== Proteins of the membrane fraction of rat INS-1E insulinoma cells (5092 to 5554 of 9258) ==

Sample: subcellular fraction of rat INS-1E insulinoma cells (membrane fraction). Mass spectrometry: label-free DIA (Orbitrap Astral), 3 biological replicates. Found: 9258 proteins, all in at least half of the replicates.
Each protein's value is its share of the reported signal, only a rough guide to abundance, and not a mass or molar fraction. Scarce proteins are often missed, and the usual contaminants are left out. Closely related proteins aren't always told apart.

rank	gene	amount (ppm)	seen in
5092	Gm2a	9.5	3/3
5093	Clip4	9.4	3/3
5094	Polr1d	9.4	3/3
5095	Lrrc45	9.4	3/3
5096	Txnl4a	9.4	3/3
5097	Tbl3	9.4	3/3
5098	Wdr43	9.4	3/3
5099	Osbpl3	9.4	3/3
5100	Surf2	9.4	3/3
5101	Dus2	9.4	3/3
5102	Acat2	9.4	3/3
5103	Sdc4	9.4	3/3
5104	Ppp2r5a	9.4	3/3
5105	Sun1	9.4	3/3
5106	Mov10	9.4	3/3
5107	Sugt1	9.4	3/3
5108	Slc2a8	9.4	3/3
5109	Ylpm1	9.4	3/3
5110	Mnx1	9.4	3/3
5111	Rnf170	9.3	3/3
5112	Pex13	9.3	3/3
5113	Asb7	9.3	3/3
5114	Mical3	9.3	3/3
5115	Borcs6	9.3	3/3
5116	Mindy1	9.3	3/3
5117	Kdm4c	9.3	3/3
5118	Gtpbp8	9.3	3/3
5119	Rasa3	9.3	3/3
5120	Tada1	9.3	3/3
5121	Csgalnact2	9.3	3/3
5122	Trmu	9.3	3/3
5123	Cacna1g	9.3	3/3
5124	Sgcb	9.3	3/3
5125	Anxa7	9.2	3/3
5126	Aatk	9.2	3/3
5127	Timp2	9.2	3/3
5128	Arhgap10	9.2	3/3
5129	Ofd1	9.2	3/3
5130	Nars1	9.2	3/3
5131	Tspyl2	9.2	3/3
5132	Imp4	9.2	3/3
5133	Cck	9.2	3/3
5134	Zfp948	9.2	3/3
5135	Them7	9.2	3/3
5136	Utp15	9.2	3/3
5137	Sec24b	9.2	3/3
5138	Dynlt2b	9.2	3/3
5139	Abca5	9.1	3/3
5140	Ubn1	9.1	3/3
5141	Plpbp	9.1	3/3
5142	Camk2a	9.1	3/3
5143	Fam204a	9.1	3/3
5144	Epha7	9.1	3/3
5145	Grip1	9.1	3/3
5146	Zc3h18	9.1	3/3
5147	Stx4	9.1	3/3
5148	Ppp4r4	9.1	3/3
5149	Ppat	9.1	3/3
5150	Ube2e2	9.1	3/3
5151	Nol6	9.1	3/3
5152	Heca	9.1	3/3
5153	Ccna2	9.1	3/3
5154	Atf2	9.1	3/3
5155	Jmy	9.1	3/3
5156	Elmod2	9	3/3
5157	Sec23a	9	3/3
5158	Prrt1	9	3/3
5159	Pin4	9	3/3
5160	Dock10	9	3/3
5161	Dcaf13	9	3/3
5162	Whr1	9	3/3
5163	Bzw2	9	3/3
5164	Ptch1	9	3/3
5165	Ppan	9	3/3
5166	Smg5	9	3/3
5167	Grhpr	9	3/3
5168	Coq10b	9	3/3
5169	Caap1	9	3/3
5170	Phf14	9	3/3
5171	Sirpa	9	3/3
5172	Aff1	9	3/3
5173	Zfp451	9	3/3
5174	Hook2	9	3/3
5175	Jtb	9	3/3
5176	Xrcc4	9	3/3
5177	Nbr1	8.9	3/3
5178	Wwc3	8.9	3/3
5179	Maged2	8.9	3/3
5180	Celsr2	8.9	3/3
5181	Mms22l	8.9	3/3
5182	Terf1	8.9	3/3
5183	Grk5	8.9	3/3
5184	Tasor	8.9	3/3
5185	Fdx1	8.9	3/3
5186	Ptprt	8.9	3/3
5187	Col2a1	8.9	3/3
5188	Cul9	8.9	3/3
5189	Tmem179b	8.9	3/3
5190	Ess2	8.9	3/3
5191	Maml3	8.9	2/3
5192	Pdf	8.9	3/3
5193	Ercc5	8.9	3/3
5194	Neurl1	8.9	3/3
5195	Coro7	8.9	3/3
5196	Nbl1	8.8	3/3
5197	Slco3a1	8.8	3/3
5198	Cenpe	8.8	3/3
5199	Msantd2	8.8	3/3
5200	Plekhb2	8.8	3/3
5201	Sts	8.8	3/3
5202	Tmc5	8.8	3/3
5203	Cluh	8.8	3/3
5204	Isoc1	8.8	3/3
5205	Pde9a	8.8	2/3
5206	Rsbn1	8.8	3/3
5207	Rc3h1	8.8	3/3
5208	Clstn3	8.8	3/3
5209	Fancg	8.8	3/3
5210	Eipr1	8.8	3/3
5211	Pdzd11	8.8	3/3
5212	Nacad	8.8	3/3
5213	Slk	8.8	3/3
5214	Shank1	8.8	3/3
5215	Foxk2	8.8	3/3
5216	Cd82	8.8	3/3
5217	Ppip5k2	8.8	3/3
5218	Rtca	8.8	3/3
5219	Med31	8.7	3/3
5220	Slc12a5	8.7	3/3
5221	Zwilch	8.7	3/3
5222	Sigirr	8.7	3/3
5223	Igsf1	8.7	3/3
5224	Mtnap1	8.7	3/3
5225	Agap1	8.7	3/3
5226	Ddx59	8.7	3/3
5227	Rassf8	8.7	3/3
5228	Dnajc16	8.7	3/3
5229	Sh3gl1	8.7	3/3
5230	Fyb1	8.7	3/3
5231	Ptms	8.7	3/3
5232	Psen1	8.7	3/3
5233	Adamts14	8.7	3/3
5234	Smap1	8.7	3/3
5235	Snx29	8.6	3/3
5236	Cacna1a	8.6	3/3
5237	Kcnh6	8.6	3/3
5238	Nherf1	8.6	3/3
5239	Ppid	8.6	3/3
5240	Pnpla7	8.6	3/3
5241	Igsf3	8.6	3/3
5242	Slc25a32	8.6	3/3
5243	Rfx5	8.6	3/3
5244	Rrp8	8.6	3/3
5245	Mvb12a	8.6	3/3
5246	Slc20a2	8.6	3/3
5247	Mcub	8.6	3/3
5248	Atpaf1	8.6	3/3
5249	Rnh1	8.6	3/3
5250	Hook3	8.5	3/3
5251	Uqcc4	8.5	3/3
5252	Ftsj3	8.5	3/3
5253	Galc	8.5	3/3
5254	Lsm7	8.5	3/3
5255	Nt5c3b	8.5	3/3
5256	Nfyc	8.5	3/3
5257	Ndfip1	8.5	3/3
5258	Nkx6-1	8.5	3/3
5259	Ttf2	8.5	3/3
5260	Adcy9	8.5	3/3
5261	Nin	8.5	3/3
5262	Nop53	8.5	3/3
5263	Pi4k2b	8.5	3/3
5264	LOC134484029	8.5	3/3
5265	Akt2	8.5	3/3
5266	Stard7	8.5	3/3
5267	Gabrq	8.5	3/3
5268	Pias4	8.5	3/3
5269	Topbp1	8.5	3/3
5270	Tmem201	8.5	3/3
5271	Ift70b	8.5	3/3
5272	Rapgef5	8.5	3/3
5273	Tln1	8.5	3/3
5274	Szt2	8.5	3/3
5275	Tars3	8.5	3/3
5276	Memo1	8.5	3/3
5277	Astn1	8.4	3/3
5278	Ptk2b	8.4	3/3
5279	Mrm2	8.4	3/3
5280	Bkgd	8.4	3/3
5281	Ccdc112	8.4	3/3
5282	Ccdc59	8.4	3/3
5283	Cdc42bpg	8.4	3/3
5284	Ehbp1	8.4	3/3
5285	Bloc1s1	8.4	3/3
5286	Cpa2	8.4	3/3
5287	Inf2	8.4	3/3
5288	Lig4	8.4	3/3
5289	Wdr45b	8.4	3/3
5290	Ass1	8.4	2/3
5291	Cnn3	8.4	3/3
5292	Ttll1	8.4	3/3
5293	Hmbox1	8.4	3/3
5294	Aftph	8.4	3/3
5295	Mad2l1	8.3	3/3
5296	Tiprl	8.3	3/3
5297	Cdan1	8.3	2/3
5298	Lpl	8.3	3/3
5299	Fbxo3	8.3	3/3
5300	Myadm	8.3	3/3
5301	Tacc2	8.3	3/3
5302	Med15	8.3	3/3
5303	Actr8	8.3	3/3
5304	Atg5	8.3	3/3
5305	Snx14	8.3	3/3
5306	Gfpt1	8.3	3/3
5307	Ado	8.3	3/3
5308	Sp2	8.3	3/3
5309	Efr3a	8.3	3/3
5310	Kif26a	8.3	3/3
5311	Pla2g15	8.3	3/3
5312	Man1a1	8.3	3/3
5313	Dda1	8.3	3/3
5314	Atg16l2	8.3	3/3
5315	Uba2	8.3	3/3
5316	Grid1	8.3	3/3
5317	Pcnp	8.3	3/3
5318	Klhl2	8.2	3/3
5319	Fbxo7	8.2	3/3
5320	Akr1e2	8.2	3/3
5321	Shank3	8.2	3/3
5322	Cd59b	8.2	3/3
5323	Mcph1	8.2	3/3
5324	Ptcd1	8.2	3/3
5325	Avl9	8.2	3/3
5326	Exoc6b	8.2	3/3
5327	Setdb1	8.2	3/3
5328	Sdhaf3	8.2	3/3
5329	Coro2a	8.2	3/3
5330	Ccdc92	8.2	3/3
5331	Commd8	8.2	3/3
5332	Psat1	8.2	3/3
5333	Fam184a	8.2	3/3
5334	Twf1	8.2	3/3
5335	Actl6b	8.2	3/3
5336	Zdhhc24	8.2	3/3
5337	Daam1	8.2	3/3
5338	Ngfr	8.1	3/3
5339	Dipk1b	8.1	3/3
5340	Znf22	8.1	3/3
5341	RragB	8.1	3/3
5342	Adarb1	8.1	3/3
5343	Pwp2	8.1	3/3
5344	Sting1	8.1	3/3
5345	Kpna1	8.1	3/3
5346	Gstm1	8.1	3/3
5347	Pfn2	8.1	3/3
5348	Fbxo2	8.1	3/3
5349	Ptrh1	8.1	3/3
5350	Ap3s2	8.1	3/3
5351	Fbh1	8.1	3/3
5352	Zmym6	8.1	3/3
5353	Zdhhc21	8.1	3/3
5354	Spg11	8.1	3/3
5355	Mpdz	8.1	3/3
5356	Map2k7	8.1	3/3
5357	Capns1	8.1	3/3
5358	Pycr3	8.1	3/3
5359	Rapgef1	8.1	3/3
5360	Pfdn6	8.1	3/3
5361	Scai	8.1	3/3
5362	Paxbp1	8.1	3/3
5363	Slc25a14	8.1	3/3
5364	Dgkz	8.1	3/3
5365	Stat1	8.1	3/3
5366	Pals1	8	3/3
5367	Sae1	8	3/3
5368	Pcbd1	8	3/3
5369	Eif1	8	3/3
5370	Tmem135	8	3/3
5371	Vangl1	8	3/3
5372	Armc5	8	3/3
5373	Plec	8	3/3
5374	Clstn1	8	3/3
5375	Arf2	8	3/3
5376	Tle3	8	3/3
5377	Trub1	8	3/3
5378	Ccs	8	3/3
5379	Slc25a39	8	3/3
5380	Rims2	8	3/3
5381	Qser1	8	3/3
5382	Polr3b	8	3/3
5383	Zfp696	8	3/3
5384	Bbs7	8	3/3
5385	Ephx2	8	3/3
5386	Ppif	8	3/3
5387	Tgfbrap1	8	3/3
5388	Prmt5	7.9	3/3
5389	Wbp2	7.9	3/3
5390	Eny2	7.9	3/3
5391	Sec14l1	7.9	3/3
5392	Edn3	7.9	3/3
5393	Zfp120	7.9	3/3
5394	Grk3	7.9	3/3
5395	Eif2d	7.9	3/3
5396	Gtf2e1	7.9	3/3
5397	Itprid2	7.9	3/3
5398	Vps28	7.9	3/3
5399	Arhgap32	7.9	3/3
5400	Ccnh	7.9	3/3
5401	Rtkn	7.9	3/3
5402	Cpne3	7.9	3/3
5403	Ubr4	7.9	3/3
5404	Aco1	7.9	3/3
5405	Msra	7.9	3/3
5406	Slc25a30	7.8	3/3
5407	Rab11fip5	7.8	3/3
5408	Lamb3	7.8	3/3
5409	Flna	7.8	3/3
5410	Atxn10	7.8	3/3
5411	Chm	7.8	3/3
5412	Slc38a1	7.8	3/3
5413	Triobp	7.8	3/3
5414	Lurap1l	7.8	3/3
5415	Ap5b1	7.8	3/3
5416	Gmeb1	7.8	3/3
5417	Ilk	7.8	3/3
5418	Tubgcp6	7.8	3/3
5419	Ern1	7.8	3/3
5420	Dpy19l4	7.8	3/3
5421	Kdf1	7.8	3/3
5422	Plekhh3	7.8	3/3
5423	Tbca	7.8	3/3
5424	Bard1	7.8	3/3
5425	Wwp1	7.8	3/3
5426	Rpe	7.8	3/3
5427	Ntmt1	7.8	3/3
5428	Alg9	7.8	3/3
5429	Zfp281	7.8	3/3
5430	Sestd1	7.8	3/3
5431	Ect2	7.8	3/3
5432	Cmip	7.8	3/3
5433	Gtf2h1	7.8	3/3
5434	Qrich1	7.7	3/3
5435	Psd3	7.7	3/3
5436	Tbp	7.7	3/3
5437	Gramd1c	7.7	3/3
5438	Arl5b	7.7	3/3
5439	Ube3d	7.7	3/3
5440	Rb1cc1	7.7	3/3
5441	Syn2	7.7	3/3
5442	Dagla	7.7	3/3
5443	Bcl7b	7.7	3/3
5444	Pip5k1c	7.7	3/3
5445	Ngrn	7.7	3/3
5446	Pold2	7.7	3/3
5447	Lmln	7.7	3/3
5448	Faap100	7.7	3/3
5449	Chmp2a	7.7	3/3
5450	Ezh1	7.7	3/3
5451	Ctps2	7.7	3/3
5452	Asic1	7.7	3/3
5453	Crtap	7.7	3/3
5454	Ccdc82	7.7	3/3
5455	Fbxw11	7.7	3/3
5456	Ncald	7.6	3/3
5457	Pcgf1	7.6	3/3
5458	Wdr75	7.6	3/3
5459	Cbfb	7.6	3/3
5460	Samd9	7.6	3/3
5461	Maea	7.6	3/3
5462	AABR07034928.1	7.6	2/3
5463	Tigd2	7.6	3/3
5464	Pwwp2a	7.6	3/3
5465	Brf2	7.6	3/3
5466	Gabarapl2	7.6	3/3
5467	Btbd1	7.6	3/3
5468	Pdcd6	7.6	3/3
5469	Tmem230	7.6	3/3
5470	Incenp	7.6	3/3
5471	Acsm3	7.6	3/3
5472	Dhx34	7.6	3/3
5473	Fryl	7.6	3/3
5474	Ino80d	7.6	3/3
5475	Usp4	7.6	3/3
5476	Uckl1	7.5	3/3
5477	Clk3	7.5	3/3
5478	Ppp6r2	7.5	3/3
5479	Tle5	7.5	3/3
5480	Mob1b	7.5	3/3
5481	Sc5d	7.5	3/3
5482	Pcsk6	7.5	3/3
5483	Herc1	7.5	3/3
5484	Slc2a1	7.5	3/3
5485	Smim8	7.5	3/3
5486	Crybg3	7.5	3/3
5487	Utp14a	7.5	3/3
5488	Zfp266	7.5	3/3
5489	Sec24a	7.5	3/3
5490	Msl1	7.5	3/3
5491	Barhl1	7.5	3/3
5492	Top1mt	7.5	3/3
5493	C7h8orf33	7.5	3/3
5494	Ptpra	7.5	3/3
5495	Syf2	7.5	3/3
5496	Znf672	7.5	3/3
5497	Rab13	7.5	3/3
5498	Bub1b	7.5	3/3
5499	Wnk3	7.5	3/3
5500	Riok1	7.4	3/3
5501	Phka1	7.4	3/3
5502	Trpm3	7.4	3/3
5503	Elf3	7.4	3/3
5504	Zbtb44	7.4	3/3
5505	Dclre1b	7.4	3/3
5506	Senp2	7.4	3/3
5507	Shfl	7.4	3/3
5508	Abhd17a	7.4	3/3
5509	Pop4	7.4	3/3
5510	Pimreg	7.4	3/3
5511	Trim37	7.4	3/3
5512	Smg9	7.4	3/3
5513	Phldb1	7.4	3/3
5514	Dpysl3	7.4	3/3
5515	Tbc1d15	7.4	3/3
5516	Pak2	7.4	3/3
5517	Ctdp1	7.4	3/3
5518	Gipr	7.4	3/3
5519	Piga	7.4	3/3
5520	Pmm1	7.4	3/3
5521	Wdr3	7.4	3/3
5522	Deptor	7.4	3/3
5523	Kcnh2	7.4	3/3
5524	Rapgef2	7.4	3/3
5525	Panx1	7.4	3/3
5526	Galnt11	7.3	3/3
5527	Srgap2	7.3	3/3
5528	Pus7	7.3	3/3
5529	Pan3	7.3	3/3
5530	Wdfy3	7.3	3/3
5531	C1d	7.3	3/3
5532	Epb41l4a	7.3	3/3
5533	Ankrd27	7.3	3/3
5534	Tspyl1	7.3	3/3
5535	Atp8a2	7.3	3/3
5536	Gon4l	7.3	3/3
5537	Tanc2	7.3	3/3
5538	Tcaim	7.3	3/3
5539	Tpgs1	7.3	3/3
5540	Reps1	7.3	3/3
5541	Thap4	7.3	3/3
5542	Cdkl5	7.3	3/3
5543	Pard6b	7.3	3/3
5544	Dennd5a	7.3	3/3
5545	Desi1	7.3	3/3
5546	Rbsn	7.3	3/3
5547	Lyst	7.3	3/3
5548	Fbln1	7.3	3/3
5549	Nkrf	7.3	3/3
5550	Nkap	7.3	3/3
5551	Magi3	7.3	3/3
5552	Impdh2	7.2	3/3
5553	Mapre2	7.2	3/3
5554	Myh14	7.2	3/3